== Nuclear pore-enriched fraction of human DLD-1 cells with auxin-degradable NUP50, untreated (label-free) (1 to 226 of 2261) ==

NUP50 is a mobile nuclear basket nucleoporin that binds NUP153 and import receptors. Here both copies of NUP50 in DLD-1 colorectal cancer cells are fused to an auxin-inducible degron, and the sample is from cells not exposed to auxin. The nuclear pore-enriched fraction was prepared by detergent and RNase extraction on the plate and elution with Empigen BB.

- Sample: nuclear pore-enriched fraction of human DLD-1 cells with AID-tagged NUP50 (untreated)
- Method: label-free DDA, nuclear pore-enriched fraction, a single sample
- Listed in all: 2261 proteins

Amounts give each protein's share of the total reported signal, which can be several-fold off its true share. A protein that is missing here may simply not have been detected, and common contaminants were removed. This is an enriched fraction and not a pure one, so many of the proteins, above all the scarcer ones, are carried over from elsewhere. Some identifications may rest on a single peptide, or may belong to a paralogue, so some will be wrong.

- PLEC (Plectin); 5.9%, usual location: cytoplasm and cytoskeleton
- LMNA (Prelamin-A/C); 5.2%, usual location: nucleus and nucleoplasm
- RCC2 (Protein RCC2); 3.7%, usual location: nucleus and nucleolus
- GAPDH (Glyceraldehyde-3-phosphate dehydrogenase); 2.9%, usual location: cytoplasm and cytosol
- AHNAK (Neuroblast differentiation-associated protein AHNAK); 2.3%, usual location: nucleus
- SFPQ (Splicing factor, proline- and glutamine-rich); 2.1%, usual location: nucleus and cytoplasm
- DSP (Desmoplakin); 1.9%, usual location: cell junction and desmosome
- NONO (Non-POU domain-containing octamer-binding protein); 1.8%, usual location: nucleus and nucleolus
- LMNB1 (Lamin-B1); 1.7%, usual location: nucleus
- SPTAN1 (Spectrin alpha chain, non-erythrocytic 1); 1.5%, usual location: cytoplasm and cytoskeleton
- PARP1 (Poly [ADP-ribose] polymerase 1); 1.4%, usual location: chromosome and nucleus
- SPTBN1 (Spectrin beta chain, non-erythrocytic 1); 1.3%, usual location: cytoplasm and cytoskeleton
- HNRNPL (Heterogeneous nuclear ribonucleoprotein L); 1.1%, usual location: nucleus and nucleoplasm
- HNRNPA3 (Heterogeneous nuclear ribonucleoprotein A3); 1.1%, usual location: nucleus
- LMNB2 (Lamin-B2); 0.95%, usual location: nucleus
- FLNA (Filamin-A); 0.94%, usual location: cytoplasm and cell cortex
- HNRNPC (Heterogeneous nuclear ribonucleoproteins C1/C2); 0.94%, usual location: nucleus
- NPM1 (Nucleophosmin); 0.91%, usual location: nucleus and nucleolus
- HNRNPA2B1 (Heterogeneous nuclear ribonucleoproteins A2/B1); 0.88%, usual location: nucleus and nucleoplasm
- SEPTIN9 (Septin-9); 0.8%, usual location: cytoplasm and cytoskeleton
- HNRNPA1 (Heterogeneous nuclear ribonucleoprotein A1); 0.8%, usual location: nucleus and cytoplasm
- SYNCRIP (Heterogeneous nuclear ribonucleoprotein Q); 0.75%, usual location: cytoplasm and microsome
- TPR (Nucleoprotein TPR); 0.72%, usual location: nucleus and nuclear pore complex
- HNRNPU (Heterogeneous nuclear ribonucleoprotein U); 0.71%, usual location: nucleus and chromosome
- PPL (Periplakin); 0.66%, usual location: cell junction and desmosome
- NOP56 (Nucleolar protein 56); 0.62%, usual location: nucleus and nucleolus
- LRWD1 (Leucine-rich repeat and WD repeat-containing protein 1); 0.59%, usual location: nucleus and chromosome
- CORO1C (Coronin-1C); 0.58%, usual location: cell membrane and cell projection
- KHDRBS1 (KH domain-containing, RNA-binding, signal transduction-associated protein 1); 0.58%, usual location: nucleus and cytoplasm
- LIMA1 (LIM domain and actin-binding protein 1); 0.53%, usual location: cytoplasm and cell junction
- SNRNP200 (U5 small nuclear ribonucleoprotein 200 kDa helicase); 0.52%, usual location: nucleus
- DDX5 (Probable ATP-dependent RNA helicase DDX5); 0.51%, usual location: nucleus and nucleolus
- PRPF8 (Pre-mRNA-processing-splicing factor 8); 0.49%, usual location: nucleus
- PTBP1 (Polypyrimidine tract-binding protein 1); 0.49%, usual location: nucleus
- HNRNPR (Heterogeneous nuclear ribonucleoprotein R); 0.48%, usual location: nucleus and microsome
- MISP (Mitotic interactor and substrate of PLK1); 0.47%, usual location: cell junction and focal adhesion
- DSG2 (Desmoglein-2); 0.45%, usual location: cell membrane and cell junction
- HMGB2 (High mobility group protein B2); 0.45%, usual location: nucleus and chromosome
- SMCHD1 (Structural maintenance of chromosomes flexible hinge domain-containing protein 1); 0.43%, usual location: chromosome
- DDX17 (Probable ATP-dependent RNA helicase DDX17); 0.42%, usual location: nucleus and nucleolus
- CTTN (Src substrate cortactin); 0.42%, usual location: cytoplasm and cytoskeleton
- CORO1B (Coronin-1B); 0.4%, usual location: cytoplasm and cytoskeleton
- PKP2 (Plakophilin-2); 0.39%, usual location: nucleus and cell junction
- DDX21 (Nucleolar RNA helicase 2); 0.38%, usual location: nucleus and nucleolus
- ILF3 (Interleukin enhancer-binding factor 3); 0.36%, usual location: nucleus and nucleolus
- TJP1 (Tight junction protein 1); 0.36%, usual location: cell membrane and cell junction
- PPIA (Peptidyl-prolyl cis-trans isomerase A); 0.35%, usual location: cytoplasm and secreted
- FLNB (Filamin-B); 0.34%, usual location: cytoplasm and cell cortex
- SNRNP70 (U1 small nuclear ribonucleoprotein 70 kDa); 0.33%, usual location: nucleus and nucleoplasm
- EFTUD2 (116 kDa U5 small nuclear ribonucleoprotein component); 0.31%, usual location: nucleus
- ACIN1 (Apoptotic chromatin condensation inducer in the nucleus); 0.31%, usual location: nucleus and nucleoplasm
- JUP (Junction plakoglobin); 0.31%, usual location: cell junction and adherens junction
- PPIB (Peptidyl-prolyl cis-trans isomerase B); 0.3%, usual location: virion and endoplasmic reticulum
- CORO1A (Coronin-1A); 0.3%, usual location: cytoplasm and cytoskeleton
- FUS (RNA-binding protein FUS); 0.3%, usual location: nucleus
- TOP2A (DNA topoisomerase 2-alpha); 0.3%, usual location: cytoplasm and nucleus
- PSIP1 (PC4 and SFRS1-interacting protein); 0.29%, usual location: nucleus
- MYH9 (Myosin-9); 0.28%, usual location: cytoplasm and cytoskeleton
- HNRNPA0 (Heterogeneous nuclear ribonucleoprotein A0); 0.27%, usual location: nucleus
- HSPA8 (Heat shock cognate 71 kDa protein); 0.27%, usual location: cytoplasm and melanosome
- HMGB1 (High mobility group protein B1); 0.27%, usual location: nucleus and chromosome
- RBM14 (RNA-binding protein 14); 0.27%, usual location: nucleus and nucleolus
- PSPC1 (Paraspeckle component 1); 0.26%, usual location: nucleus and nucleolus
- NT5E (5'-nucleotidase); 0.26%, usual location: cell membrane
- TCOF1 (Treacle protein); 0.25%, usual location: nucleus and nucleolus
- TOP1 (DNA topoisomerase 1); 0.25%, usual location: nucleus and nucleolus
- CHD4 (Chromodomain-helicase-DNA-binding protein 4); 0.24%, usual location: nucleus and cytoplasm
- ALDOA (Fructose-bisphosphate aldolase A); 0.24%, usual location: cytoplasm and myofibril
- EZR (Ezrin); 0.24%, usual location: apical cell membrane and cell projection
- ACTG1 (Actin, cytoplasmic 2); 0.24%, usual location: cytoplasm and cytoskeleton
- MCM3 (DNA replication licensing factor MCM3); 0.24%, usual location: nucleus and chromosome
- ALDH18A1 (Delta-1-pyrroline-5-carboxylate synthase); 0.24%, usual location: mitochondrion
- LMO7 (LIM domain only protein 7); 0.24%
- HNRNPK (Heterogeneous nuclear ribonucleoprotein K); 0.23%, usual location: cytoplasm and nucleus
- PRPF19 (Pre-mRNA-processing factor 19); 0.23%, usual location: nucleus and nucleoplasm
- SMC3 (Structural maintenance of chromosomes protein 3); 0.23%, usual location: nucleus and chromosome
- DEK (Protein DEK); 0.23%, usual location: nucleus
- RANBP2 (E3 SUMO-protein ligase RanBP2); 0.23%, usual location: nucleus and nuclear pore complex
- NOLC1 (Nucleolar and coiled-body phosphoprotein 1); 0.22%, usual location: nucleus and nucleolus
- THOC2 (THO complex subunit 2); 0.22%, usual location: nucleus and cytoplasm
- SUB1 (Activated RNA polymerase II transcriptional coactivator p15); 0.22%, usual location: nucleus
- SRSF3 (Serine/arginine-rich splicing factor 3); 0.22%, usual location: nucleus and cytoplasm
- ACTR2 (Actin-related protein 2); 0.21%, usual location: cytoplasm and cytoskeleton
- ARPC1B (Actin-related protein 2/3 complex subunit 1B); 0.21%, usual location: cytoplasm and cytoskeleton
- TAF15 (TATA-binding protein-associated factor 2N); 0.21%, usual location: nucleus and cytoplasm
- MAP4 (Microtubule-associated protein 4); 0.21%, usual location: cytoplasm and cytoskeleton
- SEPTIN7 (Septin-7); 0.21%, usual location: cytoplasm and chromosome
- RALY (RNA-binding protein Raly); 0.2%, usual location: nucleus
- SEPTIN11 (Septin-11); 0.2%, usual location: cytoplasm and cytoskeleton
- ADD1 (Alpha-adducin); 0.2%, usual location: cytoplasm and cytoskeleton
- MYO1C (Unconventional myosin-Ic); 0.2%, usual location: cytoplasm and nucleus
- SMC1A (Structural maintenance of chromosomes protein 1A); 0.2%, usual location: nucleus and chromosome
- MCM4 (DNA replication licensing factor MCM4); 0.19%, usual location: nucleus and chromosome
- ACTR3 (Actin-related protein 3); 0.19%, usual location: cytoplasm and cytoskeleton
- BUB3 (Mitotic checkpoint protein BUB3); 0.19%, usual location: nucleus and chromosome
- FBL (rRNA 2'-O-methyltransferase fibrillarin); 0.19%, usual location: nucleus and nucleolus
- CKAP4 (Cytoskeleton-associated protein 4); 0.19%, usual location: endoplasmic reticulum and cell membrane
- HCFC1 (Host cell factor 1); 0.19%, usual location: cytoplasm and nucleus
- TP53BP1 (TP53-binding protein 1); 0.18%, usual location: nucleus and chromosome
- NOP58 (Nucleolar protein 58); 0.18%, usual location: nucleus and nucleolus
- TJP2 (Tight junction protein 2); 0.18%, usual location: cell junction and adherens junction
- RECQL (ATP-dependent DNA helicase Q1); 0.17%, usual location: nucleus
- ACTB (Actin, cytoplasmic 1); 0.17%, usual location: cytoplasm and cytoskeleton
- NCL (Nucleolin); 0.17%, usual location: nucleus and nucleolus
- MCM6 (DNA replication licensing factor MCM6); 0.17%, usual location: nucleus and chromosome
- CNN3 (Calponin-3); 0.17%
- SRRM2 (Serine/arginine repetitive matrix protein 2); 0.17%, usual location: nucleus
- CAPZA1 (F-actin-capping protein subunit alpha-1); 0.17%, usual location: cytoplasm and cytoskeleton
- PDCD11 (Protein RRP5 homolog); 0.17%, usual location: nucleus and nucleolus
- SUPT16H (FACT complex subunit SPT16); 0.17%, usual location: nucleus and chromosome
- NUP133 (Nuclear pore complex protein Nup133); 0.17%, usual location: nucleus and nuclear pore complex
- DNMT1 (DNA (cytosine-5)-methyltransferase 1); 0.17%, usual location: nucleus
- TUBB (Tubulin beta chain); 0.16%, usual location: cytoplasm and cytoskeleton
- EWSR1 (RNA-binding protein EWS); 0.16%, usual location: nucleus and cytoplasm
- THRAP3 (Thyroid hormone receptor-associated protein 3); 0.16%, usual location: nucleus and nucleoplasm
- MCM2 (DNA replication licensing factor MCM2); 0.16%, usual location: nucleus and chromosome
- CAPZB (F-actin-capping protein subunit beta); 0.16%, usual location: cytoplasm and cytoskeleton
- PRPF40A (Pre-mRNA-processing factor 40 homolog A); 0.16%, usual location: nucleus
- CD2AP (CD2-associated protein); 0.15%, usual location: cytoplasm and cytoskeleton
- RBMX (RNA-binding motif protein, X chromosome); 0.15%, usual location: nucleus
- ARID1A (AT-rich interactive domain-containing protein 1A); 0.15%, usual location: nucleus
- ILF2 (Interleukin enhancer-binding factor 2); 0.15%, usual location: nucleus and nucleolus
- SSRP1 (FACT complex subunit SSRP1); 0.15%, usual location: nucleus and nucleolus
- SAFB (Scaffold attachment factor B1); 0.15%, usual location: nucleus
- TASOR2 (Protein TASOR 2); 0.15%
- DNM2 (Dynamin-2); 0.14%, usual location: cytoplasm and cytoskeleton
- DHX9 (ATP-dependent RNA helicase A); 0.14%, usual location: nucleus and nucleoplasm
- CBX5 (Chromobox protein homolog 5); 0.14%, usual location: nucleus and chromosome
- EML4 (Echinoderm microtubule-associated protein-like 4); 0.14%, usual location: cytoplasm and cytoskeleton
- PRKDC (DNA-dependent protein kinase catalytic subunit); 0.14%, usual location: nucleus and nucleolus
- MCM7 (DNA replication licensing factor MCM7); 0.14%, usual location: nucleus and chromosome
- RBM25 (RNA-binding protein 25); 0.14%, usual location: nucleus and cytoplasm
- NUP214 (Nuclear pore complex protein Nup214); 0.14%, usual location: nucleus and nuclear pore complex
- NUP153 (Nuclear pore complex protein Nup153); 0.14%, usual location: nucleus and nuclear pore complex
- SEPTIN2 (Septin-2); 0.13%, usual location: cytoplasm and cytoskeleton
- DDX23 (Probable ATP-dependent RNA helicase DDX23); 0.13%, usual location: nucleus and chromosome
- SVIL (Supervillin); 0.13%, usual location: cell membrane and cytoplasm
- UBTF (Nucleolar transcription factor 1); 0.13%, usual location: nucleus and nucleolus
- SMARCC2 (SWI/SNF complex subunit SMARCC2); 0.13%, usual location: nucleus
- UACA (Uveal autoantigen with coiled-coil domains and ankyrin repeats); 0.13%, usual location: nucleus and cytoplasm
- ADD3 (Gamma-adducin); 0.13%, usual location: cytoplasm and cytoskeleton
- RBBP7 (Histone-binding protein RBBP7); 0.13%, usual location: nucleus
- MCM5 (DNA replication licensing factor MCM5); 0.13%, usual location: nucleus and chromosome
- CRYZ (Quinone oxidoreductase); 0.13%, usual location: cytoplasm
- SF3B2 (Splicing factor 3B subunit 2); 0.13%, usual location: nucleus
- SMC5 (Structural maintenance of chromosomes protein 5); 0.13%, usual location: nucleus and chromosome
- RBBP4 (Histone-binding protein RBBP4); 0.13%, usual location: nucleus and chromosome
- SF3B3 (Splicing factor 3B subunit 3); 0.13%, usual location: nucleus
- RAE1 (mRNA export factor RAE1); 0.13%, usual location: cytoplasm and nucleus
- APEX1 (DNA repair nuclease/redox regulator APEX1); 0.13%, usual location: nucleus and nucleolus
- SF3B1 (Splicing factor 3B subunit 1); 0.13%, usual location: nucleus
- MYO1B (Unconventional myosin-Ib); 0.13%
- HSPA5 (Endoplasmic reticulum chaperone BiP); 0.13%, usual location: endoplasmic reticulum and melanosome
- PCNA (Proliferating cell nuclear antigen); 0.13%, usual location: nucleus
- SMARCA5 (SWI/SNF-related matrix-associated actin-dependent regulator of chromatin subfamily A member 5); 0.12%, usual location: nucleus and chromosome
- DDX3X (ATP-dependent RNA helicase DDX3X); 0.12%, usual location: cell membrane and nucleus
- SNRNP40 (U5 small nuclear ribonucleoprotein 40 kDa protein); 0.12%, usual location: nucleus
- CGN (Cingulin); 0.12%, usual location: cell junction and tight junction
- SMARCC1 (SWI/SNF complex subunit SMARCC1); 0.12%, usual location: nucleus and cytoplasm
- WDR36 (WD repeat-containing protein 36); 0.12%
- HNRNPAB (Heterogeneous nuclear ribonucleoprotein A/B); 0.12%, usual location: nucleus and cytoplasm
- MPRIP (Myosin phosphatase Rho-interacting protein); 0.11%, usual location: cytoplasm and cytoskeleton
- HSD17B4 (Peroxisomal multifunctional enzyme type 2); 0.11%, usual location: peroxisome
- NUP210 (Nuclear pore membrane glycoprotein 210); 0.11%, usual location: nucleus and nuclear pore complex
- MACF1 (Microtubule-actin cross-linking factor 1, isoforms 1/2/3/4/5); 0.11%, usual location: cytoplasm and cytoskeleton
- DYNC1H1 (Cytoplasmic dynein 1 heavy chain 1); 0.11%, usual location: cytoplasm and cytoskeleton
- TBL3 (Transducin beta-like protein 3); 0.11%, usual location: nucleus and nucleolus
- SRRM1 (Serine/arginine repetitive matrix protein 1); 0.11%, usual location: nucleus
- DHX15 (ATP-dependent RNA helicase DHX15); 0.11%, usual location: nucleus and nucleolus
- MKI67 (Proliferation marker protein Ki-67); 0.11%, usual location: chromosome and nucleus
- MDH2 (Malate dehydrogenase, mitochondrial); 0.11%, usual location: mitochondrion
- ABCF1 (ATP-binding cassette sub-family F member 1); 0.11%, usual location: cytoplasm and nucleus
- RAD50 (DNA repair protein RAD50); 0.11%, usual location: nucleus and chromosome
- LUZP1 (Leucine zipper protein 1); 0.11%, usual location: cytoplasm and cytoskeleton
- SART1 (U4/U6.U5 tri-snRNP-associated protein 1); 0.1%, usual location: nucleus
- ZNF638 (Zinc finger protein 638); 0.1%, usual location: nucleus
- NUP98 (Nuclear pore complex protein Nup98-Nup96); 0.1%, usual location: nucleus and nuclear pore complex
- FKBP3 (Peptidyl-prolyl cis-trans isomerase FKBP3); 0.1%, usual location: nucleus
- HNRNPD (Heterogeneous nuclear ribonucleoprotein D0); 0.1%, usual location: nucleus and cytoplasm
- EEF1A1 (Elongation factor 1-alpha 1); 0.1%, usual location: cytoplasm and nucleus
- MTA2 (Metastasis-associated protein MTA2); 0.1%, usual location: nucleus
- EIF2A (Eukaryotic translation initiation factor 2A); 0.1%
- CCT7 (T-complex protein 1 subunit eta); 0.1%, usual location: cytoplasm
- KTN1 (Kinectin); 0.098%, usual location: endoplasmic reticulum
- EPS8 (Epidermal growth factor receptor kinase substrate 8); 0.098%, usual location: cytoplasm and cell cortex
- NUP205 (Nuclear pore complex protein Nup205); 0.097%, usual location: nucleus and nuclear pore complex
- NUP93 (Nuclear pore complex protein Nup93); 0.095%, usual location: nucleus and nuclear pore complex
- LIG3 (DNA ligase 3); 0.094%, usual location: mitochondrion and nucleus
- NUP160 (Nuclear pore complex protein Nup160); 0.093%, usual location: nucleus and nuclear pore complex
- CCN1 (CCN family member 1); 0.093%, usual location: secreted
- RUVBL1 (RuvB-like 1); 0.093%, usual location: nucleus and nucleoplasm
- GPRC5A (Retinoic acid-induced protein 3); 0.092%, usual location: cell membrane and cytoplasmic vesicle membrane
- NAT10 (RNA cytidine acetyltransferase); 0.092%, usual location: nucleus and nucleolus
- PNN (Pinin); 0.092%, usual location: nucleus and cell junction
- CPSF1 (Cleavage and polyadenylation specificity factor subunit 1); 0.092%, usual location: nucleus and nucleoplasm
- THOC1 (THO complex subunit 1); 0.092%, usual location: nucleus and nucleoplasm
- MYO1D (Unconventional myosin-Id); 0.091%, usual location: cytoplasm and perikaryon
- RRP9 (U3 small nucleolar RNA-interacting protein 2); 0.091%, usual location: nucleus and nucleolus
- FAM98B (Protein FAM98B); 0.09%, usual location: nucleus and cytoplasm
- RRBP1 (Ribosome-binding protein 1); 0.089%, usual location: endoplasmic reticulum
- SIPA1L1 (Signal-induced proliferation-associated 1-like protein 1); 0.086%, usual location: cytoplasm and cytoskeleton
- BCLAF1 (Bcl-2-associated transcription factor 1); 0.086%, usual location: cytoplasm and nucleus
- PA2G4 (Proliferation-associated protein 2G4); 0.086%, usual location: cytoplasm and nucleus
- ACTL6A (Actin-like protein 6A); 0.085%, usual location: nucleus
- PRPF6 (Pre-mRNA-processing factor 6); 0.084%, usual location: nucleus and nucleoplasm
- CDC5L (Cell division cycle 5-like protein); 0.084%, usual location: nucleus and cytoplasm
- UHRF1 (E3 ubiquitin-protein ligase UHRF1); 0.084%, usual location: nucleus
- CRYBG1 (Beta/gamma crystallin domain-containing protein 1); 0.084%
- SAFB2 (Scaffold attachment factor B2); 0.083%, usual location: cytoplasm and nucleus
- DDX1 (ATP-dependent RNA helicase DDX1); 0.083%, usual location: nucleus and cytoplasm
- NUP62 (Nuclear pore glycoprotein p62); 0.082%, usual location: nucleus and nuclear pore complex
- RACK1 (Small ribosomal subunit protein RACK1); 0.082%, usual location: cell membrane and cytoplasm
- ARPC1A (Actin-related protein 2/3 complex subunit 1A); 0.082%, usual location: cytoplasm and cytoskeleton
- SF3A1 (Splicing factor 3A subunit 1); 0.081%, usual location: nucleus
- SMARCE1 (SWI/SNF-related matrix-associated actin-dependent regulator of chromatin subfamily E member 1); 0.08%, usual location: nucleus
- NOP2 (28S rRNA (cytosine(4447)-C(5))-methyltransferase); 0.079%, usual location: nucleus and nucleolus
- SNW1 (SNW domain-containing protein 1); 0.079%, usual location: nucleus
- SON (Protein SON); 0.078%, usual location: nucleus
- WDR3 (WD repeat-containing protein 3); 0.078%, usual location: nucleus and nucleolus
- PWP2 (Periodic tryptophan protein 2 homolog); 0.078%, usual location: nucleus and nucleolus
- HMGA1 (High mobility group protein HMG-I/HMG-Y); 0.077%, usual location: nucleus and chromosome
- BAIAP2L1 (BAR/IMD domain-containing adapter protein 2-like 1); 0.077%, usual location: cytoplasm and cytoskeleton
- CDC42BPB (Serine/threonine-protein kinase MRCK beta); 0.076%, usual location: cytoplasm and cell membrane
- RNPS1 (RNA-binding protein with serine-rich domain 1); 0.075%, usual location: nucleus and cytoplasm
- WDR43 (WD repeat-containing protein 43); 0.075%, usual location: nucleus and nucleolus
- BAIAP2 (BAR/IMD domain-containing adapter protein 2); 0.074%, usual location: cytoplasm and membrane

Plectin, lamins, RCC2 and RNA-binding proteins such as SFPQ, NONO and hnRNPs dominate. Besides TPR, pore components NUP93, NDC1 and the pore-associated protein aladin are detected further down, showing that the fraction contains nuclear pore complexes within a largely nuclear matrix and cytoskeletal background.